== CHR12 (Probable ATP-dependent DNA helicase CHR12) in Arabidopsis thaliana ==

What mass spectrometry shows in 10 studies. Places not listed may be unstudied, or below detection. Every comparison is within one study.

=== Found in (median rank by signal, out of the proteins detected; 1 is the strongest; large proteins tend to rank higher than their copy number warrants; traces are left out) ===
whole plant | rank 3400 of 8400 (2 studies, 3200 to 3500)
seedling | rank 3700 of 5800 (1 study)

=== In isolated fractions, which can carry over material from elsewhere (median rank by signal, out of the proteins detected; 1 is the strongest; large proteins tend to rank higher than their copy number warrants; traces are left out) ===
leaf nuclei, nuclear extract | rank 310 of 1600 (1 study)
inflorescence, nuclei-enriched extract | rank 870 of 3200 (1 study)

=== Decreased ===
imbibed (48 h) vs after-ripened seeds, monosomal fraction — seeds of Arabidopsis thaliana accession Cvi-0 — quantified only in Cvi AR mono (n=3)

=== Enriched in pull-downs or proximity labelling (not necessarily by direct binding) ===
TRB1-GFP pull-down vs EDS1-GFP background control — anti-GFP pull-downs from nuclei-enriched extracts of leaves of transgenic Arabidopsis thaliana plants — 8.4-fold (n=3)
TRB3-GFP pull-down vs EDS1-GFP background control — anti-GFP pull-downs from nuclei-enriched extracts of leaves of transgenic Arabidopsis thaliana plants — 9.3-fold (n=3)
SWP73B-YFP pull-down vs YFP-only control — anti-GFP pull-downs from three-week-old Arabidopsis thaliana plants — 450-fold (n=6)
BSH-YFP pull-down vs YFP-only control — anti-GFP pull-downs from three-week-old Arabidopsis thaliana plants — 2700-fold (n=4)
histone H2B-TurboID pull-down vs nuclear TurboID-YFP control — biotin-labelled streptavidin pull-downs from transgenic Arabidopsis thaliana seedlings expressing nuclear TurboID-YFP — 4.6-fold (n=3)
AP1 pull-down vs YFP alone — GFP-trap pull-downs from nuclei of Arabidopsis thaliana shoot tissue — 8-fold (n=3)
CHR4 pull-down vs YFP alone — GFP-trap pull-downs from nuclei of Arabidopsis thaliana shoot tissue — 19-fold (n=3)